Bos taurus Aldehyde dehydrogenase family 16 member A1 (ALDH16A1)

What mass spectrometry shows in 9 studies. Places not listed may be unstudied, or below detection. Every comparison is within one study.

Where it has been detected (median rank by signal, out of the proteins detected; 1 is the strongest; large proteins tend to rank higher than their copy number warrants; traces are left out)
kidney | rank 860 of 5200 (1 study)
submandibular gland | rank 1400 of 3100 (1 study)
MDBK cells | rank 1500 of 3100 (1 study)
peripheral blood lymphocytes | rank 1200 of 1900 (1 study)
cumulus cells | rank 1400 of 2100 (1 study)
rumen epithelium | rank 1600 of 3000 (1 study)
MDBK cells (Bos taurus with Caprine alphaherpesvirus 1) | rank 1700 of 3100 (1 study)
granulosa cells | rank 2200 of 4100 (1 study)
anterior pituitary | rank 2300 of 3800 (1 study)
myoblasts | rank 3200 of 4800 (1 study)